== XP_001929620.1, heat shock protein beta-8 in Sus scrofa ==

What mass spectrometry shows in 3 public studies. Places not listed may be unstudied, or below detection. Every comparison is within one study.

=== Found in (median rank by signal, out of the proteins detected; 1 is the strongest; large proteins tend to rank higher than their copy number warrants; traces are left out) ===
  skeletal muscle | #660 of 1800 (2 studies, 660 to 670)
  triceps brachii muscle | #560 of 950 (1 study)
  skeletal muscle (upper arm) | #910 of 1600 (1 study)
  skeletal muscle (thigh) | #950 of 1700 (1 study)
  heart | #1100 of 1700 (1 study)

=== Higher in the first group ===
  satellite cells isolated from skeletal muscle of 3-day-old pigs and expanded in culture; differentiated vs proliferating, DMD: 1.8× (n=4)